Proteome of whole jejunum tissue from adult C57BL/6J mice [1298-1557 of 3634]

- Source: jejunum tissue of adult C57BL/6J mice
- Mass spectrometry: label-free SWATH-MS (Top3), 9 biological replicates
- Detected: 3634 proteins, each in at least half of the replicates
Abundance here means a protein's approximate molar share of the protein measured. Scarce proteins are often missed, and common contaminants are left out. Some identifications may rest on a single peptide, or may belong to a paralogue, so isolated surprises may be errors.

| Rank | Symbol | Abundance (%) |
| --- | --- | --- |
| 1298 | Papss2 | 0.017 |
| 1299 | Ush1c | 0.017 |
| 1300 | Gnai3 | 0.017 |
| 1301 | Ap2s1 | 0.017 |
| 1302 | Pdcd5 | 0.017 |
| 1303 | Psmb3 | 0.017 |
| 1304 | Psmd14 | 0.017 |
| 1305 | Plbd1 | 0.017 |
| 1306 | Ranbp2 | 0.017 |
| 1307 | Nnt | 0.017 |
| 1308 | Psmb8 | 0.017 |
| 1309 | Tbl2 | 0.017 |
| 1310 | Col6a4 | 0.017 |
| 1311 | Clint1 | 0.017 |
| 1312 | U2af1 | 0.017 |
| 1313 | Adss2 | 0.017 |
| 1314 | Pfdn2 | 0.017 |
| 1315 | Rrm1 | 0.017 |
| 1316 | Scg2 | 0.017 |
| 1317 | Ctsa | 0.017 |
| 1318 | Col5a2 | 0.017 |
| 1319 | Psmb10 | 0.017 |
| 1320 | Ppp1ca | 0.017 |
| 1321 | Mapk13 | 0.017 |
| 1322 | Cisd2 | 0.017 |
| 1323 | Tbca | 0.017 |
| 1324 | Nasp | 0.017 |
| 1325 | Ddx6 | 0.017 |
| 1326 | Msh2 | 0.017 |
| 1327 | Csnk2a1 | 0.017 |
| 1328 | Apoa4 | 0.017 |
| 1329 | Slc44a4 | 0.017 |
| 1330 | Bphl | 0.017 |
| 1331 | Scpep1 | 0.017 |
| 1332 | Prxl2a | 0.017 |
| 1333 | Mcm6 | 0.017 |
| 1334 | Cyfip1 | 0.017 |
| 1335 | Cmbl | 0.017 |
| 1336 | Ube2l3 | 0.017 |
| 1337 | Asns | 0.017 |
| 1338 | Ndufb6 | 0.017 |
| 1339 | Smc1a | 0.017 |
| 1340 | Chmp3 | 0.017 |
| 1341 | Dnaja1 | 0.017 |
| 1342 | Mecr | 0.017 |
| 1343 | Nmt1 | 0.017 |
| 1344 | Itpa | 0.017 |
| 1345 | Arpin | 0.017 |
| 1346 | Reg3b | 0.017 |
| 1347 | Atp6v0d1 | 0.017 |
| 1348 | Nudc | 0.017 |
| 1349 | Dync1li1 | 0.017 |
| 1350 | Pcca | 0.017 |
| 1351 | Paics | 0.017 |
| 1352 | Galk1 | 0.016 |
| 1353 | Vamp8 | 0.016 |
| 1354 | Sugt1 | 0.016 |
| 1355 | Pdxk | 0.016 |
| 1356 | Arf6 | 0.016 |
| 1357 | Iah1 | 0.016 |
| 1358 | Scfd1 | 0.016 |
| 1359 | Ilvbl | 0.016 |
| 1360 | Rras | 0.016 |
| 1361 | F11r | 0.016 |
| 1362 | Get3 | 0.016 |
| 1363 | Ctbp1 | 0.016 |
| 1364 | Anks4b | 0.016 |
| 1365 | Dnm2 | 0.016 |
| 1366 | Fga | 0.016 |
| 1367 | Crkl | 0.016 |
| 1368 | Acsl1 | 0.016 |
| 1369 | Rab5c | 0.016 |
| 1370 | Sae1 | 0.016 |
| 1371 | Ap2a1 | 0.016 |
| 1372 | Dlg1 | 0.016 |
| 1373 | Srsf6 | 0.016 |
| 1374 | Mcm4 | 0.016 |
| 1375 | Nipsnap1 | 0.016 |
| 1376 | Echdc1 | 0.016 |
| 1377 | Mtcl1 | 0.016 |
| 1378 | Eif4a2 | 0.016 |
| 1379 | Hint2 | 0.016 |
| 1380 | Prpf3 | 0.016 |
| 1381 | Plaa | 0.016 |
| 1382 | Hnrnph2 | 0.016 |
| 1383 | Mtrex | 0.016 |
| 1384 | Tjp2 | 0.016 |
| 1385 | Alad | 0.016 |
| 1386 | Nectin2 | 0.016 |
| 1387 | Cad | 0.016 |
| 1388 | Sgta | 0.016 |
| 1389 | Nampt | 0.016 |
| 1390 | Chp1 | 0.016 |
| 1391 | Me1 | 0.016 |
| 1392 | Ptgr3 | 0.016 |
| 1393 | Snx5 | 0.016 |
| 1394 | Sart3 | 0.016 |
| 1395 | Timm9 | 0.016 |
| 1396 | Col4a1 | 0.016 |
| 1397 | Pdzk1 | 0.016 |
| 1398 | Eif2s2 | 0.016 |
| 1399 | Pnn | 0.016 |
| 1400 | Cxadr | 0.016 |
| 1401 | Mtx2 | 0.016 |
| 1402 | Ccar2 | 0.016 |
| 1403 | Pof1b | 0.016 |
| 1404 | Eloc | 0.016 |
| 1405 | Mcam | 0.016 |
| 1406 | Ndufb7 | 0.016 |
| 1407 | Prmt1 | 0.016 |
| 1408 | Tubb4a | 0.016 |
| 1409 | Tfam | 0.016 |
| 1410 | Calu | 0.016 |
| 1411 | Edc4 | 0.016 |
| 1412 | Son | 0.016 |
| 1413 | Vps4b | 0.016 |
| 1414 | Thop1 | 0.016 |
| 1415 | Rps29 | 0.016 |
| 1416 | Ap3b1 | 0.016 |
| 1417 | Uchl1 | 0.016 |
| 1418 | Nap1l4 | 0.016 |
| 1419 | Smc3 | 0.016 |
| 1420 | Eif4e | 0.016 |
| 1421 | Tomm40 | 0.015 |
| 1422 | Map1b | 0.015 |
| 1423 | Tcof1 | 0.015 |
| 1424 | Rab1b | 0.015 |
| 1425 | Shtn1 | 0.015 |
| 1426 | Myo5b | 0.015 |
| 1427 | Dnajc8 | 0.015 |
| 1428 | Aldh4a1 | 0.015 |
| 1429 | Rbm25 | 0.015 |
| 1430 | Dera | 0.015 |
| 1431 | Ppp1r12c | 0.015 |
| 1432 | Podnl1 | 0.015 |
| 1433 | Psmd9 | 0.015 |
| 1434 | Tmed2 | 0.015 |
| 1435 | Abcg2 | 0.015 |
| 1436 | Zyx | 0.015 |
| 1437 | Dnmt1 | 0.015 |
| 1438 | Uba2 | 0.015 |
| 1439 | Tinagl1 | 0.015 |
| 1440 | Prps2 | 0.015 |
| 1441 | Acsl3 | 0.015 |
| 1442 | Eif3g | 0.015 |
| 1443 | Pdcd6 | 0.015 |
| 1444 | Galm | 0.015 |
| 1445 | Atp5if1 | 0.015 |
| 1446 | Lig1 | 0.015 |
| 1447 | Kank2 | 0.015 |
| 1448 | Nqo1 | 0.015 |
| 1449 | Nap1l1 | 0.015 |
| 1450 | Mtx1 | 0.015 |
| 1451 | Crip2 | 0.015 |
| 1452 | Ddah2 | 0.015 |
| 1453 | Acat2 | 0.015 |
| 1454 | Cdhr5 | 0.015 |
| 1455 | Pfas | 0.015 |
| 1456 | Rpl22l1 | 0.015 |
| 1457 | Celf1 | 0.015 |
| 1458 | Metap1 | 0.015 |
| 1459 | Plcd1 | 0.015 |
| 1460 | Ostf1 | 0.015 |
| 1461 | Ppa2 | 0.015 |
| 1462 | Sec23b | 0.015 |
| 1463 | Spcs2 | 0.015 |
| 1464 | Atp8b1 | 0.015 |
| 1465 | Cd38 | 0.015 |
| 1466 | Cnnm4 | 0.015 |
| 1467 | Lrba | 0.015 |
| 1468 | Drg1 | 0.015 |
| 1469 | Hcfc1 | 0.015 |
| 1470 | Acin1 | 0.015 |
| 1471 | Ces1f | 0.015 |
| 1472 | Pcyt2 | 0.015 |
| 1473 | Cstb | 0.015 |
| 1474 | Gmps | 0.015 |
| 1475 | Dpp3 | 0.015 |
| 1476 | Rps27l | 0.015 |
| 1477 | Cubn | 0.015 |
| 1478 | Engase | 0.015 |
| 1479 | Pfdn5 | 0.015 |
| 1480 | Slc3a1 | 0.015 |
| 1481 | Gcdh | 0.015 |
| 1482 | Mat2b | 0.015 |
| 1483 | Rab11b | 0.015 |
| 1484 | Abcf2 | 0.015 |
| 1485 | Tmem33 | 0.014 |
| 1486 | Chd4 | 0.014 |
| 1487 | Tpr | 0.014 |
| 1488 | Ncstn | 0.014 |
| 1489 | Nsun2 | 0.014 |
| 1490 | Cnn2 | 0.014 |
| 1491 | Eif3m | 0.014 |
| 1492 | Cask | 0.014 |
| 1493 | Erh | 0.014 |
| 1494 | Selenbp1 | 0.014 |
| 1495 | Gna13 | 0.014 |
| 1496 | Mrpl38 | 0.014 |
| 1497 | Prmt5 | 0.014 |
| 1498 | Mri1 | 0.014 |
| 1499 | Hm13 | 0.014 |
| 1500 | Gstm2 | 0.014 |
| 1501 | Psmb9 | 0.014 |
| 1502 | Tradd | 0.014 |
| 1503 | Sf3a3 | 0.014 |
| 1504 | Ass1 | 0.014 |
| 1505 | Lsm8 | 0.014 |
| 1506 | Mrps30 | 0.014 |
| 1507 | Rab25 | 0.014 |
| 1508 | Pcp4 | 0.014 |
| 1509 | Rab21 | 0.014 |
| 1510 | Rps6ka1 | 0.014 |
| 1511 | Ociad1 | 0.014 |
| 1512 | Glb1 | 0.014 |
| 1513 | Lxn | 0.014 |
| 1514 | Larp1 | 0.014 |
| 1515 | Phgdh | 0.014 |
| 1516 | Gspt1 | 0.014 |
| 1517 | C3 | 0.014 |
| 1518 | Sec13 | 0.014 |
| 1519 | Srsf5 | 0.014 |
| 1520 | Smarca5 | 0.014 |
| 1521 | Apex1 | 0.014 |
| 1522 | Prkcd | 0.014 |
| 1523 | Srp54 | 0.014 |
| 1524 | Ccdc61 | 0.014 |
| 1525 | Blvrb | 0.014 |
| 1526 | Prpf6 | 0.014 |
| 1527 | Actl6a | 0.014 |
| 1528 | Llgl2 | 0.014 |
| 1529 | Snx3 | 0.014 |
| 1530 | Entpd5 | 0.014 |
| 1531 | Nup93 | 0.014 |
| 1532 | Rab8a | 0.014 |
| 1533 | Tmem11 | 0.014 |
| 1534 | Ndufa5 | 0.014 |
| 1535 | Tbcb | 0.014 |
| 1536 | Prpf38a | 0.014 |
| 1537 | Rbp2 | 0.014 |
| 1538 | Map2k2 | 0.014 |
| 1539 | Spryd4 | 0.014 |
| 1540 | Lamp1 | 0.014 |
| 1541 | Picalm | 0.014 |
| 1542 | Coro7 | 0.014 |
| 1543 | Prodh | 0.014 |
| 1544 | Aldh5a1 | 0.014 |
| 1545 | Gstm3 | 0.014 |
| 1546 | Mthfd1l | 0.014 |
| 1547 | Hnrnpul1 | 0.014 |
| 1548 | Gtf2i | 0.014 |
| 1549 | Srsf10 | 0.014 |
| 1550 | Prpsap1 | 0.014 |
| 1551 | Fen1 | 0.014 |
| 1552 | Jpt2 | 0.014 |
| 1553 | Ctbp2 | 0.014 |
| 1554 | Glg1 | 0.014 |
| 1555 | Habp2 | 0.014 |
| 1556 | Slirp | 0.014 |
| 1557 | Gatd3 | 0.014 |